**Caryophyllene**

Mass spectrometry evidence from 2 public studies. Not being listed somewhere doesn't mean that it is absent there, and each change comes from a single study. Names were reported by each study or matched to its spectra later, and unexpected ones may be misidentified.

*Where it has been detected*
- rhizome (Curcuma aeruginosa) | 1 study
- rhizome (Curcuma heyneana) | 1 study
- rhizome (Curcuma petiolata) | 1 study
- rhizome (Curcuma purpurascens) | 1 study
- hepatic portal vein serum (Macaca fascicularis) | 1 study
- rhizome (Zingiber aromaticum) | 1 study
- rhizome (Zingiber ottensii) | 1 study
- rhizome (Zingiber zerumbet) | 1 study